**UPF0162 protein PA3419 (PA3419) in Pseudomonas aeruginosa**

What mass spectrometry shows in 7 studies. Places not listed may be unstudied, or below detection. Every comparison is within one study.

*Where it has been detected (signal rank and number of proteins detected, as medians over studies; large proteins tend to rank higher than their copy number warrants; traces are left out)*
* cultured cells  #2000 of 3800 (4 studies, 1300 to 2300)

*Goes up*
* Pseudomonas aeruginosa PAO1 cells; 10 µM D3 vs DMSO: 1.8× (n=4)

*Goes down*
* Pseudomonas aeruginosa clinical isolate LESB58 grown in cation-adjusted Mueller-Hinton broth; carbenicillin (4 h) vs untreated 4 h control: 2.7× (n=4)
* Pseudomonas aeruginosa cultured in LB medium to early stationary phase; oxaborole-resistant mutant 5 vs wild type: 1.6× (n=4)
* Pseudomonas aeruginosa cultured in LB medium to early stationary phase; oxaborole-resistant mutant 10 vs wild type: 1.6× (n=4)
* Pseudomonas aeruginosa cultured in LB medium to early stationary phase; oxaborole-resistant mutant 11 vs wild type: 1.8× (n=4)

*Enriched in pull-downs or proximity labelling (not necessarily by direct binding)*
* probe-labelled, biotin-enriched proteins from Pseudomonas aeruginosa PAO1 cells; heme probe IW39 vs DMSO, cells grown in LB medium: 2.9× (n=4)
* probe-labelled, biotin-enriched proteins from Pseudomonas aeruginosa PAO1 cells; heme probe IW39 vs DMSO, cells grown in minimal medium: 2.8× (n=4)